## Gallus gallus Prominin 1 (PROM1)

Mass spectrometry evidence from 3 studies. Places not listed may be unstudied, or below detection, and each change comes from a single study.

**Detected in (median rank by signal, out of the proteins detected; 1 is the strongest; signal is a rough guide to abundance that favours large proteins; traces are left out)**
- brain	rank 2100 of 6300 (1 study)
- liver	rank 3200 of 5300 (1 study)

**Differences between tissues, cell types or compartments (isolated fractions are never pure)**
- migrasomes (collagen) vs cell body [Gallus gallus embryo cells]: 1.9× higher (n=3)
- migrasomes (trypsin) vs cell body [Gallus gallus embryo cells]: 1.7× higher (n=2)